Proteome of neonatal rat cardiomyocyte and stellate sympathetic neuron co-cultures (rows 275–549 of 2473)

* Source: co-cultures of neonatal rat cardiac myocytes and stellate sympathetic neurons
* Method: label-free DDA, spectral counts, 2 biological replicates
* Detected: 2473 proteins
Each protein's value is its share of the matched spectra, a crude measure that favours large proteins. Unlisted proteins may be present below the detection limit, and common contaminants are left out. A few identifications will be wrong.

gene	name	share (%)
Aldh7a1	Alpha-aminoadipic semialdehyde dehydrogenase	0.078
Maoa	Amine oxidase [flavin-containing] A	0.078
Tln2	Talin 2	0.078
Ero1a	ERO1-like protein alpha	0.078
Dsp	Desmoplakin	0.078
Gars1	Glycine--tRNA ligase	0.078
Shmt2	Serine hydroxymethyltransferase	0.078
rCG_30479	Large ribosomal subunit protein uL30	0.077
Ctsa	Carboxypeptidase	0.077
Opa1	Dynamin-like GTPase OPA1, mitochondrial	0.077
Plod1	Procollagen-lysine,2-oxoglutarate 5-dioxygenase 1	0.077
Ppia	Peptidyl-prolyl cis-trans isomerase A	0.077
Atp6v1a	V-type proton ATPase catalytic subunit A	0.076
Rcn1	Reticulocalbin-1	0.076
rCG_25340	Heterogeneous nuclear ribonucleoprotein Q	0.076
Atp5pd	ATP synthase peripheral stalk subunit d, mitochondrial	0.076
Acaa2	3-ketoacyl-CoA thiolase, mitochondrial	0.076
Rpl7a	Large ribosomal subunit protein eL8	0.076
Cryab	Alpha-crystallin B chain	0.076
Rpl5	Large ribosomal subunit protein uL18	0.076
Dctn1	Dynactin subunit 1	0.075
Atp5pb	ATP synthase peripheral stalk subunit b, mitochondrial	0.075
Rps10	Small ribosomal subunit protein eS10	0.075
Rps2	Small ribosomal subunit protein uS5	0.074
Pa2g4	Proliferation-associated protein 2G4	0.074
Col6a2	Collagen alpha-2(VI) chain	0.073
Aifm1	Apoptosis-inducing factor 1, mitochondrial	0.073
Mvp	Major vault protein	0.073
Rpsa	Small ribosomal subunit protein uS2	0.073
Trap1	Heat shock protein 75 kDa, mitochondrial	0.073
Rars1	Arginine--tRNA ligase, cytoplasmic	0.073
Etfa	Electron transfer flavoprotein subunit alpha, mitochondrial	0.073
Ddx39b	Spliceosome RNA helicase Ddx39b	0.073
Fermt2	FERM domain containing kindlin 2	0.072
Ddx1	ATP-dependent RNA helicase DDX1	0.072
Phb1	Prohibitin 1	0.072
Eif3l	Eukaryotic translation initiation factor 3 subunit L	0.072
Pabpc1	Polyadenylate-binding protein 1	0.072
Por	NADPH--cytochrome P450 reductase	0.072
Rpl15	Large ribosomal subunit protein eL15	0.072
Flot2	Flotillin-2	0.072
Ppib	Peptidyl-prolyl cis-trans isomerase B	0.072
Atp5po	ATP synthase peripheral stalk subunit OSCP, mitochondrial	0.072
Septin2	Septin-2	0.072
Ctnnb1	Catenin beta-1	0.071
Cpt1b	Carnitine O-palmitoyltransferase 1, muscle isoform	0.071
Q7TMZ9	Cardiac titin N2B isoform	0.07
Hnrnpl	Heterogeneous nuclear ribonucleoprotein L	0.07
Rack1	Small ribosomal subunit protein RACK1	0.07
Dlat	Dihydrolipoyllysine-residue acetyltransferase component of pyruvate dehydrogenase complex, mitochondrial	0.07
Prkcsh	Glucosidase 2 subunit beta	0.07
Dars1	Aspartate--tRNA ligase, cytoplasmic	0.069
Psmc2	26S proteasome regulatory subunit 7	0.069
Ddb1	DNA damage-binding protein 1	0.069
Akr1b1	Aldo-keto reductase family 1 member B1	0.069
Dnm2	Dynamin-2	0.069
Numa1	Nuclear mitotic apparatus protein 1	0.069
Itga1	Integrin alpha-1	0.068
Arhgdia	Rho GDP-dissociation inhibitor 1	0.068
Oat	Ornithine aminotransferase, mitochondrial	0.068
Rock2	Rho-associated protein kinase 2	0.068
Dpp7	Dipeptidyl peptidase 2	0.068
Enpp1	Ectonucleotide pyrophosphatase/phosphodiesterase family member 1	0.068
Ahcy	Adenosylhomocysteinase	0.068
Hspb1	Heat shock protein beta-1	0.068
Slc25a12	Electrogenic aspartate/glutamate antiporter SLC25A12, mitochondrial	0.067
Esyt2	Extended synaptotagmin 2	0.067
Nt5e	5'-nucleotidase	0.067
Slc3a2	Amino acid transporter heavy chain SLC3A2	0.067
Sept9	Septin-9	0.067
Nedd4a	E3 ubiquitin-protein ligase	0.066
Rtcb	RNA-splicing ligase RtcB homolog	0.066
Atl3	Atlastin-3	0.066
Atp5f1c	ATP synthase F(1) complex subunit gamma, mitochondrial	0.066
Eif2s3	Eukaryotic translation initiation factor 2 subunit 3, X-linked	0.066
Niban2	Protein Niban 2	0.066
Ehd4	EH-domain containing 4	0.066
Tpr	Nucleoprotein TPR	0.066
Txndc5	protein disulfide-isomerase	0.066
Sucla2	Succinate--CoA ligase	0.066
Gnb1	Guanine nucleotide-binding protein G(I)/G(S)/G(T) subunit beta-1	0.066
Hsd17b10	3-hydroxyacyl-CoA dehydrogenase type-2	0.066
Fbln2	Fibulin-2	0.066
Ckb	Creatine kinase B-type	0.065
Psmc4	26S proteasome regulatory subunit 6B	0.065
Psmc5	26S proteasome regulatory subunit 8	0.064
Dhx9	ATP-dependent RNA helicase A	0.064
Suclg2	Succinate--CoA ligase	0.064
Dhx15	RNA helicase	0.064
Matr3	Matrin-3	0.064
Eif3b	Eukaryotic translation initiation factor 3 subunit B	0.064
Ezr	Ezrin	0.064
Arcn1	Coatomer subunit delta	0.064
Scpep1	Retinoid-inducible serine carboxypeptidase	0.064
Coro1c	Coronin	0.064
Asph	Aspartate-beta-hydroxylase	0.064
Letm1	Mitochondrial proton/calcium exchanger protein	0.064
Mars1	Methionine--tRNA ligase, cytoplasmic	0.064
Casq2	Calsequestrin-2	0.063
Col14a1	Collagen alpha-1(XIV) chain	0.063
Sod2	Superoxide dismutase [Mn], mitochondrial	0.063
Itgav	Integrin subunit alpha V	0.063
Iars2	Isoleucine--tRNA ligase, mitochondrial	0.063
Psmd11	26S proteasome non-ATPase regulatory subunit 11	0.062
Pnp	Purine nucleoside phosphorylase	0.062
Lima1	LIM domain and actin-binding protein 1	0.062
Cdh2	Cadherin-2	0.062
Eif2s1	Eukaryotic translation initiation factor 2 subunit 1	0.062
Ppp1ca	Serine/threonine-protein phosphatase PP1-alpha catalytic subunit	0.062
Vapa	Vesicle-associated membrane protein-associated protein A	0.062
Anpep	Aminopeptidase N	0.062
Hexa	Beta-hexosaminidase subunit alpha	0.062
Uso1	General vesicular transport factor p115	0.062
Csrp3	Cysteine and glycine-rich protein 3	0.062
Pgm1	Phosphoglucomutase-1	0.062
Dnm1l	Dynamin-1-like protein	0.061
Suclg1	Succinate--CoA ligase [ADP/GDP-forming] subunit alpha, mitochondrial	0.061
Ipo7	Importin 7 (Predicted), isoform CRA_c	0.061
Ilk	Scaffold protein ILK	0.061
Nomo1	Nodal modulator 1	0.061
Usp5	Ubiquitin carboxyl-terminal hydrolase	0.061
Ssb	Lupus La protein homolog	0.061
Erap1	Endoplasmic reticulum aminopeptidase 1	0.061
Idh3B	Isocitrate dehydrogenase [NAD] subunit beta, mitochondrial	0.061
Gstp1	Glutathione S-transferase P	0.061
Gstm2	Glutathione S-transferase Mu 2	0.06
Gsta3	Glutathione S-transferase alpha-3	0.06
Ndufa9	NADH dehydrogenase [ubiquinone] 1 alpha subcomplex subunit 9, mitochondrial	0.06
Aprt	Adenine phosphoribosyltransferase	0.06
H1f2	H1.2 linker histone, cluster member	0.06
Pfn1	Profilin-1	0.06
Slc25a5	ADP/ATP translocase 2	0.06
Idh3a	Isocitrate dehydrogenase [NAD] subunit alpha, mitochondrial	0.06
Cse1l	Exportin-2	0.06
Psma1	Proteasome subunit alpha type-1	0.06
Dpp3	Dipeptidyl peptidase 3	0.06
Ndufs2	NADH dehydrogenase [ubiquinone] iron-sulfur protein 2, mitochondrial	0.06
Slc25a11	Mitochondrial 2-oxoglutarate/malate carrier protein	0.06
Acly	ATP-citrate synthase	0.06
Pgd	6-phosphogluconate dehydrogenase, decarboxylating	0.06
Fkbp9	Peptidyl-prolyl cis-trans isomerase FKBP9	0.06
Sec23a	Protein transport protein SEC23	0.059
Prdx6	Peroxiredoxin-6	0.059
Kars1	Lysine--tRNA ligase	0.059
Map1a	Microtubule-associated protein 1A	0.059
Ppp1r12a	Protein phosphatase 1 regulatory subunit 12A	0.059
Rhoa	Transforming protein RhoA	0.058
Eea1	Early endosome antigen 1	0.058
Stt3a	Dolichyl-diphosphooligosaccharide--protein glycosyltransferase subunit STT3A	0.058
Nucb2	Nucleobindin-2	0.058
Gaa	Lysosomal alpha-glucosidase	0.058
Acsf2	Medium-chain acyl-CoA ligase ACSF2, mitochondrial	0.058
Pdhb	Pyruvate dehydrogenase E1 component subunit beta, mitochondrial	0.058
Rab7a	Ras-related protein Rab-7a	0.058
Gys1	Glycogen [starch] synthase, muscle	0.058
Cycs	Cytochrome c, somatic	0.058
Csrp1	Cysteine and glycine-rich protein 1	0.058
Acot2	Acyl-coenzyme A thioesterase 2, mitochondrial	0.057
Mthfd1	C-1-tetrahydrofolate synthase, cytoplasmic	0.057
Rpl10a	Large ribosomal subunit protein uL1	0.057
Sf3b3	Splicing factor 3B subunit 3	0.057
Yars1	Tyrosine--tRNA ligase, cytoplasmic	0.057
Cpt2	Carnitine O-palmitoyltransferase 2, mitochondrial	0.057
Eef1d	Elongation factor 1-delta	0.057
Asah1	Acid ceramidase	0.057
Cpq	Carboxypeptidase Q	0.057
Rps7	Small ribosomal subunit protein eS7	0.057
P3h1	Prolyl 3-hydroxylase 1	0.057
Qars1	Glutamine--tRNA ligase	0.056
Ywhaq	14-3-3 protein theta	0.056
Copb2	Coatomer subunit beta'	0.056
Rps9	Small ribosomal subunit protein uS4	0.056
Ddost	Dolichyl-diphosphooligosaccharide--protein glycosyltransferase 48 kDa subunit	0.056
Lap3	Cytosol aminopeptidase	0.056
Ywhag	14-3-3 protein gamma	0.056
Etfb	Electron transfer flavoprotein subunit beta	0.056
Ran	GTP-binding nuclear protein Ran	0.056
Rps11	Small ribosomal subunit protein uS17	0.056
Cp	Ceruloplasmin	0.056
Plxnb2	Plexin-B2	0.056
Vwa5a	von Willebrand factor A domain-containing protein 5A	0.056
Arpc1b	Actin-related protein 2/3 complex subunit 1B	0.056
Vdac2	Non-selective voltage-gated ion channel VDAC2	0.056
Mylk	Myosin light chain kinase, smooth muscle	0.056
Itga5	Integrin subunit alpha 5	0.055
Tfrc	Transferrin receptor protein 1	0.055
Kank2	KN motif and ankyrin repeat domain-containing protein 2	0.055
Khsrp	Far upstream element-binding protein 2	0.055
Eno2	Gamma-enolase	0.055
Cyfip1	Cytoplasmic FMR1-interacting protein	0.055
Akr1c15	Aldo-keto reductase family 1 member C15	0.055
Gusb	Beta-glucuronidase	0.055
Lgals1	Galectin-1	0.055
Tars1	Threonine--tRNA ligase 1, cytoplasmic	0.054
Plod3	Multifunctional procollagen lysine hydroxylase and glycosyltransferase LH3	0.054
Dnpep	Aspartyl aminopeptidase	0.054
Ahnak2	AHNAK nucleoprotein 2	0.054
Eftud2	116 kDa U5 small nuclear ribonucleoprotein component	0.054
Pygl	Glycogen phosphorylase, liver form	0.054
Col18a1	Collagen alpha-1(XVIII) chain	0.054
Arf1	ADP-ribosylation factor 1	0.054
Gdi1	Rab GDP dissociation inhibitor alpha	0.054
Rai14	Ankycorbin	0.053
Idh1	Isocitrate dehydrogenase [NADP] cytoplasmic	0.053
Cyc1	Cytochrome c-1	0.053
Cyb5r3	NADH-cytochrome b5 reductase 3	0.053
Aco1	Cytoplasmic aconitate hydratase	0.053
Glb1	Beta-galactosidase	0.053
Ilf3	Interleukin enhancer-binding factor 3	0.053
Hsd17b4	Peroxisomal multifunctional enzyme type 2	0.053
Hp1bp3	Heterochromatin protein 1-binding protein 3	0.053
Got1	Aspartate aminotransferase, cytoplasmic	0.053
Lpp	Lipoma-preferred partner homolog	0.053
Rps19	Small ribosomal subunit protein eS19	0.053
Nono	Non-POU domain-containing octamer-binding protein	0.053
Capzb	F-actin-capping protein subunit beta	0.053
Ugp2	UTP--glucose-1-phosphate uridylyltransferase	0.053
Sparc	SPARC	0.053
Ndufs3	NADH dehydrogenase [ubiquinone] iron-sulfur protein 3, mitochondrial	0.053
Uqcrfs1	Cytochrome b-c1 complex subunit Rieske, mitochondrial	0.053
Ecpas	Ecm29 proteasome adaptor and scaffold	0.052
Actr3	Actin-related protein 3	0.052
Lman1	Protein ERGIC-53	0.052
Hnrnpc	Heterogeneous nuclear ribonucleoprotein C	0.052
Ckm	Creatine kinase M-type	0.052
Acadm	Medium-chain specific acyl-CoA dehydrogenase, mitochondrial	0.052
Rps13	Small ribosomal subunit protein uS15	0.052
Tmpo	Lamina-associated polypeptide 2, isoform beta	0.052
Lnpep	Leucyl-cystinyl aminopeptidase	0.052
Rpl13	Large ribosomal subunit protein eL13	0.052
Acad9	Complex I assembly factor ACAD9, mitochondrial	0.052
Txnrd1	Thioredoxin reductase 1, cytoplasmic	0.052
Atp6v1b2	V-type proton ATPase subunit B, brain isoform	0.052
Aldh18a1	Delta-1-pyrroline-5-carboxylate synthase	0.051
Nop56	Nucleolar protein 56	0.051
Sacm1l	Phosphatidylinositol-3-phosphatase SAC1	0.051
Rab14	Ras-related protein Rab-14	0.051
Hspe1	10 kDa heat shock protein, mitochondrial	0.051
Ruvbl1	RuvB-like 1	0.051
Psmd6	26S proteasome non-ATPase regulatory subunit 6	0.051
Cox4i1	Cytochrome c oxidase subunit 4 isoform 1, mitochondrial	0.051
Rpl23a	Large ribosomal subunit protein uL23	0.051
Tjp1	Tight junction protein ZO-1	0.051
Ranbp2	E3 SUMO-protein ligase RanBP2	0.051
Rps16	Small ribosomal subunit protein uS9	0.05
Aldh1l2	10-formyltetrahydrofolate dehydrogenase	0.05
Hnrnpa1	Heterogeneous nuclear ribonucleoprotein A1	0.05
Sars1	Serine--tRNA ligase, cytoplasmic	0.05
Hnrnph1	Heterogeneous nuclear ribonucleoprotein H	0.05
Calu	Calumenin	0.05
Hnrnpab	Heterogeneous nuclear ribonucleoprotein A/B	0.05
Vdac3	Non-selective voltage-gated ion channel VDAC3	0.05
P56571	ES1 protein homolog, mitochondrial	0.05
Ipo4	Importin 4 (Predicted), isoform CRA_b	0.049
Arhgap1	Rho GTPase activating protein 1	0.049
Nexn	Nexilin	0.049
Cyp1b1	Cytochrome P450 1B1	0.049
H2ax	Histone H2A	0.049
Prkaca	cAMP-dependent protein kinase catalytic subunit alpha	0.049
Ehd1	EH domain-containing protein 1	0.049
Slc16a1	Monocarboxylate transporter 1	0.049
Hmgb1	High mobility group protein B1	0.049
Psmd3	26S proteasome non-ATPase regulatory subunit 3	0.049
Ftl1	Ferritin light chain 1	0.049
Rcn3	Reticulocalbin-3	0.049
Erp44	Endoplasmic reticulum resident protein 44	0.049
Tmed10	Transmembrane emp24 domain-containing protein 10	0.048
Pbxip1	Pre-B-cell leukemia transcription factor-interacting protein 1	0.048
Macroh2a1	Core histone macro-H2A.1	0.048
Fam120a	Family with sequence similarity 120 member A	0.048
Lasp1	LIM and SH3 domain protein 1	0.048
Pakap	Paralemmin A kinase anchor protein	0.048
Apool	MICOS complex subunit	0.048
Mnda	Interferon activated gene 204	0.048
Fscn1	Fascin	0.048